**mdtA (Multidrug efflux transport system-putative membrane fusion protein) in Pseudomonas putida**

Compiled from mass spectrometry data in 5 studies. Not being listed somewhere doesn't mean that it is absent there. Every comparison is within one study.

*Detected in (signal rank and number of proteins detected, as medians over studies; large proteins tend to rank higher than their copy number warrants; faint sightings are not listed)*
• cultured cells; #1500 of 2400 (4 studies, 670 to 1900)

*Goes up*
• isoprenol vs no isoprenol [Pseudomonas putida KT2440 strain HGL0638 cultured in M9 glucose medium]: 12× (n=3)
• CRISPRi PP_0814+PP_0815+PP_1506 vs control strain [Pseudomonas putida KT2440 CRISPRi strains engineered for isoprenol production]: 8× (n=3)